## Polar metabolites (positive-mode HILIC) in human iPSC-derived forebrain excitatory neurons from a CRISPR-edited isogenic control line

A male iPSC line was derived from a person with Fragile X syndrome, and its FMR1 defect was corrected by CRISPR editing to give an isogenic control. These control iPSCs were taken through embryoid bodies, neural rosettes and neural progenitors, then matured for four weeks as forebrain excitatory neurons. Whole-cell methanol extracts were profiled by hydrophilic-interaction chromatography with positive-mode mass spectrometry.

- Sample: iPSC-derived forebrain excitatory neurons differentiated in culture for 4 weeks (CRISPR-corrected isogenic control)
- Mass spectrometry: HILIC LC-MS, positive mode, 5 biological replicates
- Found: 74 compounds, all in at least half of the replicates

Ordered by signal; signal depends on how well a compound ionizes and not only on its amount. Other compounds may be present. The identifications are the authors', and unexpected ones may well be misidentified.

- Proline
- Phosphocholine
- Creatine
- Phenylalanine
- Isoleucine
- Valine or Betaine
- Allothreonine or Threonine or Homoserine
- Carnitine
- 3-Dehydroxycarnitine
- Glutamine
- Pantothenic acid
- Arginine
- 3-Aminoisobutanoic acid
- Pyridoxine
- cis-4-Hydroxy-D-proline or trans-4-Hydroxyproline or 5-Aminolevulinic acid
- CAR 2:0
- Tryptophan
- Leucine
- Methionine
- Nicotinamide
- Phosphoethanolamine
- Alanine or D-Alanine or Sarcosine
- Lysine
- Creatinine
- Acetylcholine
- Serine
- Tyrosine
- Choline
- Hypoxanthine
- NAD+
- 4-Guanidinobutanoic acid
- Trigonelline
- 2-Aminoadipic acid
- Glutathione
- Biotin
- Glutathione disulfide
- Asparagine
- CDP-choline
- Thiamine
- Taurine
- Guanine
- Glycine
- Ornithine
- Guanidoacetic acid
- 1-Methylnicotinamide
- S-Adenosylmethionine
- N2-Acetyllysine
- Cytosine
- Cystathionine
- Galactosamine
- Glucosamine
- Mannosamine
- N6,N6,N6-Trimethyllysine
- UDP-N-acetylgalactosamine
- Dimethylarginine
- Citrulline
- 5'-Methylthioadenosine
- Dihydrouracil
- N-Acetylmannosamine
- Cytidine
- N-Acetylneuraminic acid
- Kynurenine
- CAR DC5:0
- S-Adenosylhomocysteine
- Argininosuccinic acid
- Homocysteine thiolactone
- Serotonin
- Xanthurenic acid
- NADP+
- S-Carboxymethyl-cysteine
- Homocysteine
- Acetyl-CoA
- Cysteinylglycine
- Cystine

Amino acids such as proline, phenylalanine and isoleucine rank near the top together with phosphocholine, creatine and carnitine. Culture medium supplies many amino acids and vitamins, so their cellular levels partly reflect uptake from the medium. Peak areas are not corrected for ionisation efficiency, so ranks across different compounds are only approximate. The five replicates are cultures of one cell line from a single donor, not separate individuals.